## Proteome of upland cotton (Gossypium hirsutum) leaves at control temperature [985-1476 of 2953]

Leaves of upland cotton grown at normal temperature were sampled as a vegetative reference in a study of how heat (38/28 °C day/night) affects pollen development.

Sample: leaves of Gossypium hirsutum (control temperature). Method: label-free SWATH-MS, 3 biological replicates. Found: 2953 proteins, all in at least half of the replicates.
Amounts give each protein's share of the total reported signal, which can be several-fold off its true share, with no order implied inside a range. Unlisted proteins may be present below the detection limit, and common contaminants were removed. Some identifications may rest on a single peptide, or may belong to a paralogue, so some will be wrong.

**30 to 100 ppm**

| gene or accession | description |
| --- | --- |
| 4CL1 | 4-coumarate--CoA ligase 2-like |
| A0A1U8HH53 |  |
| A0A1U8HTH2 |  |
| A0A1U8HVP5 |  |
| A0A1U8HXC8 |  |
| A0A1U8I144 |  |
| A0A1U8IUB5 |  |
| A0A1U8IZT3 |  |
| A0A1U8J6E7 |  |
| A0A1U8JDM2 |  |
| A0A1U8JFD4 |  |
| A0A1U8JGV1 |  |
| A0A1U8JL64 |  |
| A0A1U8JNZ1 |  |
| A0A1U8JX37 |  |
| A0A1U8K9W3 |  |
| A0A1U8KD36 |  |
| A0A1U8KEC7 |  |
| A0A1U8KF22 |  |
| A0A1U8KRA6 |  |
| A0A1U8KRE3 |  |
| A0A1U8KSA8 |  |
| A0A1U8KSH9 |  |
| A0A1U8KWC8 |  |
| A0A1U8KZD2 |  |
| A0A1U8LK93 |  |
| A0A1U8M1Q9 |  |
| A0A1U8M2Z4 |  |
| A0A1U8M440 |  |
| A0A1U8M5Q2 |  |
| A0A1U8M5T3 |  |
| A0A1U8MBL0 |  |
| A0A1U8MHW8 |  |
| A0A1U8MRN1 |  |
| A0A1U8MZI6 |  |
| A0A1U8N204 |  |
| A0A1U8N461 |  |
| A0A1U8N506 |  |
| A0A1U8N722 |  |
| A0A1U8N8M7 |  |
| A0A1U8NBQ5 |  |
| A0A1U8NH64 |  |
| A0A1U8NIY7 |  |
| A0A1U8NP17 |  |
| A0A1U8NPJ2 |  |
| A0A1U8NUS7 |  |
| A0A1U8NYH8 |  |
| A0A1U8P115 |  |
| A0A1U8P2E6 |  |
| A0A1U8P622 |  |
| A0A1U8PLK4 |  |
| A0A385CI31 |  |
| accD | Acetyl-coenzyme A carboxylase carboxyl transferase subunit beta, chloroplastic |
| ALDH | Mitochondrial aldehyde dehydrogenase |
| AOC3 | allene-oxide cyclase |
| APY2 | apyrase |
| atp8 | H(+)-transporting two-sector ATPase |
| clpP | ATP-dependent Clp protease proteolytic subunit |
| COMT1 | Caffeic acid O-methyltransferase 1 |
| DET3 | V-type proton ATPase subunit C |
| EF1A7 | Elongation factor 1-alpha |
| EPSPS | 3-phosphoshikimate 1-carboxyvinyltransferase |
| FLA12 | Fasciclin-like arabinogalactan protein 12 |
| G1JRK6 | Sucrose synthase |
| GhTIP2;3 | Aquaporin TIP2-1 |
| I3NMV3 | Exocyst complex component SEC10-like |
| LOC107886038 | Mitochondrial import inner membrane translocase subunit |
| LOC107886182 | Ribonuclease |
| LOC107886475 | ATP citrate synthase |
| LOC107887214 | Uncharacterized protein |
| LOC107887329 | Reticulon-like protein |
| LOC107887365 | Nodulin-like protein |
| LOC107887391 | Heat shock protein 90-5, chloroplastic isoform X1 |
| LOC107888492 | NADPH-dependent aldehyde reductase-like protein, chloroplastic |
| LOC107888546 | Probable mitochondrial-processing peptidase subunit beta, mitochondrial |
| LOC107888858 | Sulfite oxidase |
| LOC107888950 | dihydrolipoyl dehydrogenase |
| LOC107889001 | Epoxide hydrolase A |
| LOC107889072 | Asparagine synthetase [glutamine-hydrolyzing] |
| LOC107889330 | Small ribosomal subunit protein uS5 |
| LOC107890558 | chitinase |
| LOC107890655 | Hsp70-Hsp90 organizing protein 3 |
| LOC107890888 | 1-deoxy-D-xylulose-5-phosphate reductoisomerase |
| LOC107890951 | LOW QUALITY PROTEIN: bifunctional monothiol glutaredoxin-S16, chloroplastic |
| LOC107891002 | glutathione transferase |
| LOC107891328 | Carbonic anhydrase |
| LOC107891383 | Alkaline/neutral invertase |
| LOC107891454 | Cysteine proteinase inhibitor |
| LOC107891564 | 26S proteasome non-ATPase regulatory subunit 7 homolog A |
| LOC107891656 | Lactoylglutathione lyase |
| LOC107891787 | Epoxide hydrolase A |
| LOC107891860 | protein-synthesizing GTPase |
| LOC107891874 | Bifunctional 3-dehydroquinate dehydratase/shikimate dehydrogenase, chloroplastic |
| LOC107891918 | Universal stress protein PHOS34 |
| LOC107891919 | Universal stress protein PHOS32 |
| LOC107892242 | Ras-related protein RABB1b |
| LOC107892352 | 3'(2'),5'-bisphosphate nucleotidase |
| LOC107892392 | Protease Do-like 8, chloroplastic |
| LOC107893231 | Calreticulin |
| LOC107893894 | Uncharacterized protein isoform X1 |
| LOC107893932 | Mitochondrial proton/calcium exchanger protein |
| LOC107894009 | N-acyl-aliphatic-L-amino acid amidohydrolase |
| LOC107894192 | Dolichyl-diphosphooligosaccharide--protein glycosyltransferase 48 kDa subunit |
| LOC107894220 | Binding partner of ACD11 1 |
| LOC107894762 | ER membrane protein complex subunit 2 |
| LOC107894773 | ribose-5-phosphate isomerase |
| LOC107894809 | Probable aldo-keto reductase 1 |
| LOC107895027 | Superoxide dismutase [Cu-Zn] |
| LOC107895083 | acetylglutamate kinase |
| LOC107895128 | Sulfurtransferase |
| LOC107895202 | Histone H2A |
| LOC107895269 | Proton pump-interactor 1 |
| LOC107895341 | Far upstream element-binding protein 1 |
| LOC107896479 | Glutamate--cysteine ligase, chloroplastic |
| LOC107896529 | Phospho-2-dehydro-3-deoxyheptonate aldolase |
| LOC107896563 | Probable serine protease EDA2 |
| LOC107896765 | T-complex protein 1 subunit alpha |
| LOC107897120 | Carboxypeptidase |
| LOC107897176 | T-complex protein 1 subunit gamma |
| LOC107897637 | NADH dehydrogenase [ubiquinone] 1 alpha subcomplex subunit 8-B |
| LOC107898141 | ribose-5-phosphate isomerase |
| LOC107898536 | Ubiquitin domain-containing protein DSK2a isoform X1 |
| LOC107898675 | Protein OSB3, chloroplastic/mitochondrial |
| LOC107898789 | GTP cyclohydrolase II |
| LOC107898817 | 60S ribosomal protein L4 |
| LOC107898826 | Heat shock cognate 70 kDa protein 2-like |
| LOC107898976 | Uncharacterized protein At4g28440 |
| LOC107899080 | Katanin p60 ATPase-containing subunit A-like 2 isoform X1 |
| LOC107899156 | GDP-mannose 3,5-epimerase 1 |
| LOC107899254 | Protein ABHD11 |
| LOC107899409 | Syntaxin-121 |
| LOC107900646 | Ketol-acid reductoisomerase, chloroplastic |
| LOC107900704 | Pectin acetylesterase |
| LOC107900776 | Cytochrome c oxidase subunit 6b-1 isoform X1 |
| LOC107900854 | Uncharacterized protein isoform X1 |
| LOC107901159 | Profilin |
| LOC107901460 | 14-3-3 protein 7 |
| LOC107901491 | Protein STRICTOSIDINE SYNTHASE-LIKE 3 |
| LOC107901582 | 40S ribosomal protein S12 |
| LOC107901637 | Probable sarcosine oxidase |
| LOC107903351 | Glutamyl-tRNA(Gln) amidotransferase subunit A, chloroplastic/mitochondrial |
| LOC107903432 | 40S ribosomal protein S8 |
| LOC107903690 | Pyruvate dehydrogenase E1 component subunit alpha |
| LOC107903784 | ATP-dependent Clp protease adapter protein CLPS1, chloroplastic |
| LOC107903816 | Elongation factor 2 |
| LOC107903821 | Eukaryotic translation initiation factor 3 subunit H |
| LOC107903915 | Aconitate hydratase |
| LOC107904104 | 60S ribosomal protein L35-like |
| LOC107904366 | NifU-like protein 4, mitochondrial |
| LOC107905081 | Uncharacterized protein isoform X2 |
| LOC107905244 | Peptidyl-prolyl cis-trans isomerase |
| LOC107905415 | Outer envelope pore protein 24A, chloroplastic |
| LOC107905529 | Protein FREE1 |
| LOC107905564 | Alpha-amylase |
| LOC107905565 | Sterol carrier protein 2 |
| LOC107905686 | Inositol-1-monophosphatase |
| LOC107905725 | Catalase |
| LOC107906083 | Acetyltransferase component of pyruvate dehydrogenase complex |
| LOC107906123 | 60S ribosomal protein L28-1 |
| LOC107906197 | 60S ribosomal protein L30 |
| LOC107906350 | O-fucosyltransferase family protein |
| LOC107906393 | Uncharacterized protein isoform X1 |
| LOC107906722 | Outer envelope protein 80, chloroplastic |
| LOC107906743 | Proteasome subunit alpha type |
| LOC107906909 | NADP-dependent glyceraldehyde-3-phosphate dehydrogenase |
| LOC107907044 | 3-oxoacyl-[acyl-carrier-protein] reductase FabG |
| LOC107907359 | 60S acidic ribosomal protein P3 |
| LOC107907404 | ACT domain-containing protein ACR |
| LOC107907461 | GDP-L-fucose synthase |
| LOC107907528 | Transcription factor Pur-alpha 1 |
| LOC107908087 | Mitochondrial outer membrane protein porin of 36 kDa |
| LOC107908705 | monodehydroascorbate reductase (NADH) |
| LOC107908892 | CBS domain-containing protein CBSX2, chloroplastic |
| LOC107908923 | Dynamin-related protein 3A |
| LOC107908941 | Dicarboxylate transporter 2.1, chloroplastic |
| LOC107908992 | AP complex subunit sigma |
| LOC107909025 | Uncharacterized protein |
| LOC107909194 | Uncharacterized protein At2g34160 |
| LOC107909608 | Pyruvate dehydrogenase E1 component subunit alpha |
| LOC107909719 | Alpha-galactosidase |
| LOC107910071 | Mitochondrial pyruvate carrier |
| LOC107910188 | 7-methyl-GTP pyrophosphatase isoform X3 |
| LOC107910208 | Cysteine proteinase 15A |
| LOC107910223 | Protein DCL homolog, chloroplastic isoform X1 |
| LOC107910224 | non-specific serine/threonine protein kinase |
| LOC107910462 | 60S ribosomal protein L3 |
| LOC107910600 | S-adenosylmethionine synthase |
| LOC107910752 | phosphoglycerate mutase (2,3-diphosphoglycerate-independent) |
| LOC107910916 | Thioredoxin reductase |
| LOC107910960 | Ferredoxin-2, mitochondrial |
| LOC107911653 | LOW QUALITY PROTEIN: developmentally-regulated G-protein 3 |
| LOC107911742 | V-type proton ATPase subunit C |
| LOC107912119 | Small ribosomal subunit protein uS5 |
| LOC107912149 | (+)-cis,trans-nepetalactol synthase NEPS2 |
| LOC107912370 | 60S ribosomal protein L22-2 |
| LOC107912651 | coproporphyrinogen oxidase |
| LOC107912664 | 3-hydroxyisobutyryl-CoA hydrolase |
| LOC107912764 | Histone chaperone ASF1B |
| LOC107912809 | Uncharacterized protein |
| LOC107912817 | Ferredoxin--NADP reductase, chloroplastic |
| LOC107912931 | Glutathione S-transferase |
| LOC107913035 | Thioredoxin H-type |
| LOC107913141 | DNA-binding protein DDB_G0278111 isoform X1 |
| LOC107913284 | Mitochondrial outer membrane protein porin 2 |
| LOC107913370 | Probable plastid-lipid-associated protein 12, chloroplastic isoform X1 |
| LOC107913825 | Plasma membrane ATPase |
| LOC107913836 | Proteasome subunit alpha type |
| LOC107914005 | Prefoldin subunit 6 |
| LOC107914012 | Mitochondrial phosphate carrier protein 3, mitochondrial |
| LOC107914151 | 3-isopropylmalate dehydrogenase |
| LOC107914223 | Pentatricopeptide repeat-containing protein At4g35850, mitochondrial |
| LOC107914251 | Monothiol glutaredoxin-S15, mitochondrial |
| LOC107914458 | T-complex protein 1 subunit gamma |
| LOC107914590 | Uncharacterized protein |
| LOC107914639 | RAN GTPase-activating protein 1 |
| LOC107914659 | fructokinase |
| LOC107914878 | NADH dehydrogenase [ubiquinone] 1 alpha subcomplex subunit 13 |
| LOC107915059 | acetyl-CoA C-acyltransferase |
| LOC107916112 | procollagen-proline 4-dioxygenase |
| LOC107916305 | Peroxidase |
| LOC107916347 | 60S ribosomal protein L28-1 |
| LOC107916399 | Mitochondrial import inner membrane translocase subunit TIM23-2 |
| LOC107916439 | Uncharacterized protein isoform X2 |
| LOC107917778 | 60S ribosomal protein L36 |
| LOC107917780 | Probable voltage-gated potassium channel subunit beta |
| LOC107917818 | Peptide-N4-(N-acetyl-beta- glucosaminyl)asparagine amidase A |
| LOC107917823 | BAHD acyltransferase DCR isoform X1 |
| LOC107917857 | Septum site-determining protein minD homolog, chloroplastic |
| LOC107917862 | Multiple organellar RNA editing factor 8, chloroplastic/mitochondrial |
| LOC107917934 | argininosuccinate lyase |
| LOC107917939 | Beta-hexosaminidase |
| LOC107918069 | MFP1 attachment factor 1 |
| LOC107918070 | peptidylprolyl isomerase |
| LOC107918283 | Uncharacterized protein LOC107918283 |
| LOC107918449 | Rhodanese-like domain-containing protein 14, chloroplastic |
| LOC107919096 | Delta(3,5)-Delta(2,4)-dienoyl-CoA isomerase, peroxisomal |
| LOC107919533 | 65-kDa microtubule-associated protein 1-like |
| LOC107920072 | Dynamin-related protein 1E |
| LOC107920144 | RNA helicase |
| LOC107920292 | Ankyrin repeat domain-containing protein 2B-like |
| LOC107920570 | 40S ribosomal protein S8 |
| LOC107920690 | (+)-delta-cadinene synthase |
| LOC107920710 | aspartate-semialdehyde dehydrogenase |
| LOC107921049 | Beta-expansin |
| LOC107921070 | Ribosome-recycling factor, chloroplastic |
| LOC107922010 | Heat shock cognate protein 80 |
| LOC107922257 | AT-rich interactive domain-containing protein 5 isoform X1 |
| LOC107922298 | Syntaxin-51 |
| LOC107922329 | Peptidyl-prolyl cis-trans isomerase |
| LOC107922523 | Outer envelope pore protein 16-3, chloroplastic/mitochondrial |
| LOC107922526 | peptidylprolyl isomerase |
| LOC107922546 | MFP1 attachment factor 1 |
| LOC107922579 | THO complex subunit 4D |
| LOC107922907 | Bet1-like SNARE 1-1 isoform X2 |
| LOC107922925 | 60S ribosomal protein L8-3 |
| LOC107923058 | Flavonol synthase/flavanone 3-hydroxylase |
| LOC107923333 | Cytochrome P450 704C1 |
| LOC107923920 | Uncharacterized protein isoform X2 |
| LOC107923938 | Bifunctional D-cysteine desulfhydrase/1-aminocyclopropane-1-carboxylate deaminase, mitochondrial |
| LOC107924026 | Glyceraldehyde-3-phosphate dehydrogenase |
| LOC107924125 | DnaJ protein ERDJ3B |
| LOC107924177 | Heat shock factor-binding protein |
| LOC107924282 | Probable ADP-ribosylation factor GTPase-activating protein AGD8 |
| LOC107924335 | Imidazole glycerol phosphate synthase hisHF |
| LOC107924349 | Peptidyl-prolyl cis-trans isomerase |
| LOC107924550 | Elongation factor 1-alpha |
| LOC107924606 | Glyceraldehyde-3-phosphate dehydrogenase |
| LOC107924631 | 60S ribosomal protein L9 |
| LOC107924739 | Uncharacterized protein LOC107924664 |
| LOC107924803 | GrpE protein homolog |
| LOC107924906 | NAD(P)H dehydrogenase (quinone) |
| LOC107925079 | NADPH-dependent pterin aldehyde reductase |
| LOC107925215 | Heat shock 70 kDa protein 16 isoform X2 |
| LOC107925452 | Ubiquitin domain-containing protein DSK2a |
| LOC107925548 | 60S acidic ribosomal protein P2A |
| LOC107925642 | 1,4-alpha-glucan branching enzyme |
| LOC107925690 | Secoisolariciresinol dehydrogenase isoform X1 |
| LOC107926160 | GDSL esterase/lipase At1g29660 |
| LOC107926275 | 26S proteasome regulatory subunit RPN13 |
| LOC107926618 | Methyltransferase |
| LOC107927003 | UDP-glucose 4-epimerase |
| LOC107927148 | Malonyl CoA-acyl carrier protein transacylase |
| LOC107927151 | Lactoylglutathione lyase |
| LOC107927290 | Translationally-controlled tumor protein homolog |
| LOC107927818 | Protein XAP5 CIRCADIAN TIMEKEEPER isoform X2 |
| LOC107927999 | SH3 domain-containing protein 2 isoform X2 |
| LOC107928019 | NADH dehydrogenase [ubiquinone] 1 beta subcomplex subunit 9 |
| LOC107928094 | UDP-glucose 4,6-dehydratase |
| LOC107928143 | Peptidyl-prolyl cis-trans isomerase |
| LOC107928388 | Defective in cullin neddylation protein |
| LOC107928405 | SKP1-like protein |
| LOC107928441 | Ferredoxin |
| LOC107928530 | Pyruvate kinase |
| LOC107928600 | Proteasome subunit beta |
| LOC107928649 | Electron transfer flavoprotein subunit alpha |
| LOC107928675 | 14 kDa zinc-binding protein |
| LOC107928919 | Vacuolar-sorting receptor 3 isoform X2 |
| LOC107929172 | Transmembrane emp24 domain-containing protein p24beta3 |
| LOC107929274 | acetyl-CoA carboxytransferase |
| LOC107929297 | Glyoxylate/hydroxypyruvate reductase HPR3 |
| LOC107929398 | GTP-binding protein YPTM2 |
| LOC107929447 | ABC transporter E family member 2 |
| LOC107929572 | 6-phosphogluconolactonase |
| LOC107929675 | RGG repeats nuclear RNA binding protein A |
| LOC107930662 | Glutathione S-transferase DHAR2 |
| LOC107930823 | aspartate--tRNA ligase |
| LOC107930951 | 40S ribosomal protein S13 |
| LOC107931028 | Glutamate decarboxylase |
| LOC107931074 | Vesicle transport protein |
| LOC107931243 | S-adenosylmethionine synthase |
| LOC107931472 | 26S proteasome non-ATPase regulatory subunit 6 homolog |
| LOC107932086 | 3-hydroxyisobutyryl-CoA hydrolase |
| LOC107932523 | Uncharacterized protein At2g27730, mitochondrial |
| LOC107932668 | Protein FERTILITY RESTORER RF2, mitochondrial isoform X1 |
| LOC107932797 | DNA-directed RNA polymerases II and IV subunit 5A |
| LOC107933299 | UMP-CMP kinase |
| LOC107933427 | Ubiquitin thioesterase OTU |
| LOC107933571 | Syntaxin-22 |
| LOC107933930 | persulfide dioxygenase |
| LOC107934172 | Deaminated glutathione amidase, chloroplastic/cytosolic |
| LOC107934541 | Tropinone reductase homolog At5g06060 |
| LOC107934553 | Ras-related protein RABF1 |
| LOC107934850 | 30S ribosomal protein S1 |
| LOC107934999 | inorganic diphosphatase |
| LOC107935131 | Uncharacterized protein isoform X1 |
| LOC107935273 | Lysosomal Pro-X carboxypeptidase |
| LOC107935332 | Delta-1-pyrroline-5-carboxylate synthase |
| LOC107935483 | Nascent polypeptide-associated complex subunit alpha-like protein 1 |
| LOC107935658 | Sodium/calcium exchanger NCL |
| LOC107936091 | Huntingtin-interacting protein K |
| LOC107936159 | GLABROUS1 enhancer-binding protein-like |
| LOC107936204 | Pleckstrin homology domain-containing protein 1-like |
| LOC107936782 | Replication protein A 14 kDa subunit B |
| LOC107936906 | GDP-mannose 3,5-epimerase 2 |
| LOC107937026 | Small ribosomal subunit protein bS18c |
| LOC107937044 | Rhodanese-like domain-containing protein 10 |
| LOC107937079 | ERBB-3 BINDING PROTEIN 1 |
| LOC107937085 | COBW domain-containing protein 1 isoform X1 |
| LOC107937165 | Eukaryotic translation initiation factor 3 subunit M |
| LOC107937314 | 60S ribosomal protein L13 |
| LOC107937367 | Phospholipase D |
| LOC107937568 | CCT-beta |
| LOC107937575 | Methyltransferase |
| LOC107938646 | Protein LHCP TRANSLOCATION DEFECT |
| LOC107938720 | Glycoprotease 2 |
| LOC107939302 | anthranilate phosphoribosyltransferase |
| LOC107939466 | Nuclear cap-binding protein subunit 1 |
| LOC107939691 | Macrophage migration inhibitory factor homolog |
| LOC107939699 | Ubiquitin carboxyl-terminal hydrolase |
| LOC107939765 | Probable ADP-ribosylation factor GTPase-activating protein AGD8 |
| LOC107939903 | Ubiquitin carboxyl-terminal hydrolase |
| LOC107940523 | Nuclear pore protein |
| LOC107940778 | Calmodulin |
| LOC107940870 | NAD(P)H dehydrogenase (quinone) |
| LOC107940966 | Aspartate aminotransferase-like |
| LOC107940993 | Heat shock factor-binding protein isoform X1 |
| LOC107941169 | Coatomer subunit epsilon |
| LOC107941536 | Subtilisin-like protease SBT3 |
| LOC107941618 | Acireductone dioxygenase |
| LOC107941809 | GDSL esterase/lipase At1g29660 |
| LOC107941899 | Casein kinase II subunit alpha |
| LOC107942082 | L-lactate dehydrogenase |
| LOC107942449 | Protein TOC75-3, chloroplastic |
| LOC107942461 | Uncharacterized protein At2g34160-like |
| LOC107942472 | Protein BUNDLE SHEATH DEFECTIVE 2, chloroplastic |
| LOC107942645 | Glycerol-3-phosphate acyltransferase, chloroplastic |
| LOC107942765 | Coiled-coil domain-containing protein 12 |
| LOC107942778 | NADH dehydrogenase [ubiquinone] 1 beta subcomplex subunit 7 |
| LOC107942921 | 60S ribosomal protein L13a-4 |
| LOC107943319 | Glucose-6-phosphate isomerase |
| LOC107943561 | Ribosomal protein |
| LOC107943593 | Eukaryotic translation initiation factor 3 subunit G |
| LOC107943635 | Actin-like |
| LOC107943904 | Small ubiquitin-related modifier |
| LOC107943944 | transaldolase |
| LOC107943985 | 60S acidic ribosomal protein P2-1 |
| LOC107944032 | Villin-3 |
| LOC107944997 | Uncharacterized protein |
| LOC107945114 | Transmembrane emp24 domain-containing protein p24delta4 |
| LOC107945141 | DNA-directed RNA polymerases II, IV and V subunit 3 |
| LOC107945142 | D-3-phosphoglycerate dehydrogenase |
| LOC107945161 | Phospholipase A-2-activating protein |
| LOC107945171 | ATP-dependent Clp protease proteolytic subunit |
| LOC107945558 | Palmitoyl-protein thioesterase 1 |
| LOC107945586 | Protein TRIGALACTOSYLDIACYLGLYCEROL 4, chloroplastic |
| LOC107945794 | Aconitate hydratase |
| LOC107945813 | Protein CHAPERONE-LIKE PROTEIN OF POR1, chloroplastic isoform X1 |
| LOC107945902 | Cytochrome b5 |
| LOC107945987 | proline--tRNA ligase |
| LOC107946067 | U1 small nuclear ribonucleoprotein A-like |
| LOC107946332 | Sigma intracellular receptor 2 |
| LOC107946561 | beta-aspartyl-peptidase |
| LOC107946697 | Light-harvesting complex-like protein 3 isotype 2, chloroplastic |
| LOC107947044 | V-type proton ATPase subunit E-like |
| LOC107947149 | SKP1-like protein |
| LOC107947290 | phosphoglucomutase (alpha-D-glucose-1,6-bisphosphate-dependent) |
| LOC107947320 | DnaJ homolog subfamily C member 17 |
| LOC107948130 | Nicotinate N-methyltransferase 1 |
| LOC107948185 | Rhodanese-like domain-containing protein 4, chloroplastic |
| LOC107948536 | V-type proton ATPase subunit C |
| LOC107948738 | 28 kDa heat- and acid-stable phosphoprotein |
| LOC107949017 | Uncharacterized protein |
| LOC107949083 | Translocon-associated protein subunit alpha |
| LOC107949106 | 26S proteasome regulatory subunit RPN10 |
| LOC107949107 | Small nuclear ribonucleoprotein Sm D1 |
| LOC107949230 | Thioredoxin X, chloroplastic |
| LOC107949505 | 2-C-methyl-D-erythritol 2,4-cyclodiphosphate synthase |
| LOC107949718 | Vignain |
| LOC107949724 | 28 kDa ribonucleoprotein, chloroplastic |
| LOC107949817 | Photosynthetic NDH subunit of subcomplex B 4, chloroplastic |
| LOC107950209 | Acyl-coenzyme A thioesterase 13 |
| LOC107950318 | Homoserine dehydrogenase |
| LOC107950320 | Autophagy-related protein 23 |
| LOC107950381 | 6-phosphogluconate dehydrogenase, decarboxylating |
| LOC107950546 | THO complex subunit 7A |
| LOC107950715 | 2-keto-3-deoxy-L-rhamnonate aldolase |
| LOC107950790 | 40S ribosomal protein S11 |
| LOC107951043 | alpha-1,2-Mannosidase |
| LOC107951282 | Uncharacterized protein isoform X1 |
| LOC107951349 | Trafficking protein particle complex subunit 2 |
| LOC107951555 | Syntaxin-81 |
| LOC107951581 | Mediator of RNA polymerase II transcription subunit 22b |
| LOC107951588 | Craniofacial development protein 1 |
| LOC107951724 | Haloacid dehalogenase-like hydrolase domain-containing protein At4g39970 |
| LOC107951942 | Coatomer subunit delta |
| LOC107951997 | Nuclear pore complex protein NUP50A-like |
| LOC107952741 | S-(hydroxymethyl)glutathione dehydrogenase |
| LOC107952773 | Mesoderm development candidate 2 |
| LOC107952833 | Activator of 90 kDa heat shock protein ATPase homolog |
| LOC107953360 | Calcium sensing receptor, chloroplastic |
| LOC107953478 | phosphoserine phosphatase |
| LOC107953591 | Succinate dehydrogenase assembly factor 2, mitochondrial |
| LOC107953634 | Ribosomal protein L15 |
| LOC107953663 | phosphopyruvate hydratase |
| LOC107953790 | Nucleoid-associated protein At4g30620, chloroplastic |
| LOC107953903 | Omega-amidase, chloroplastic |
| LOC107953925 | ATP-dependent Clp protease proteolytic subunit |
| LOC107954014 | Glyoxylate/succinic semialdehyde reductase 1 |
| LOC107954073 | THO complex subunit 4A |
| LOC107954103 | Protein TOC75-3, chloroplastic |
| LOC107954367 | Cytochrome c oxidase subunit 5C |
| LOC107954979 | Ferredoxin-2, mitochondrial |
| LOC107955158 | Adenylosuccinate lyase |
| LOC107955238 | Uncharacterized protein |
| LOC107955391 | Chloroplast envelope quinone oxidoreductase homolog |
| LOC107955448 | Deoxyhypusine hydroxylase |
| LOC107955470 | Protein OSB2, chloroplastic |
| LOC107955544 | Mitochondrial outer membrane protein porin of 34 kDa |
| LOC107955590 | Formate dehydrogenase, mitochondrial |
| LOC107955681 | Uncharacterized protein YwbO |
| LOC107957264 | COP9 signalosome complex subunit 1 isoform X1 |
| LOC107957367 | ATPase GET3B isoform X1 |
| LOC107957443 | Acyl-CoA-binding domain-containing protein 4-like |
| LOC107957509 | Uncharacterized oxidoreductase At4g09670 |
| LOC107958209 | Prostaglandin E synthase 2 |
| LOC107958263 | UPF0051 protein ABCI8, chloroplastic |
| LOC107958296 | Plant UBX domain-containing protein 4 |
| LOC107958403 | RNA helicase |
| LOC107958560 | RuBisCO large subunit-binding protein subunit alpha |
| LOC107959328 | Selenoprotein O |
| LOC107959626 | Vacuolar protein sorting-associated protein 20 homolog 1 |
| LOC107959767 | Carboxypeptidase |
| LOC107959846 | 2-methylene-furan-3-one reductase-like |
| LOC107959851 | Carbonic anhydrase |
| LOC107959926 | glutamine--tRNA ligase |
| LOC107960094 | anthranilate synthase |
| LOC107960344 | Malic enzyme |
| LOC107960440 | Ras-related protein RABA1c |
| LOC107961671 | Protein LSM12 homolog |
| LOC107961951 | Cullin-associated NEDD8-dissociated protein 1 |
| LOC107961973 | Tryptophan synthase |
| LOC107962007 | Aspartic proteinase |
| LOC107962579 | Purple acid phosphatase |
| LOC107962630 | NADH-cytochrome b5 reductase |
| LOC107962663 | Tubulin-specific chaperone A |
| LOC107962708 | Profilin |
| LOC107962718 | Phosphotransferase |
| LOC107962719 | Probable 3-hydroxyisobutyrate dehydrogenase-like 1, mitochondrial |
| LOC107962757 | Uncharacterized protein LOC107901134 |
| LOC107962991 | glycerol kinase |
| LOC107963657 | ATP-dependent Clp protease ATP-binding subunit CLPT2, chloroplastic |
| LOC107963675 | Serine-rich adhesin for platelets |
| LOC107963780 | GMP synthase [glutamine-hydrolyzing] |
| LOC107963871 | Signal peptidase complex subunit 3 |
| LOC107963874 | 60S ribosomal protein L12-3 |
| LOC121209837 | E2 ubiquitin-conjugating enzyme |
| PFN2 | Profilin |
| rpl28 | Putative ribosomal protein L28 |
| rps4 | Small ribosomal subunit protein uS4c |
| TPS1 | (+)-delta-cadinene synthase |
| UGD3 | UDP-glucose 6-dehydrogenase |
| vacInv2 | beta-fructofuranosidase |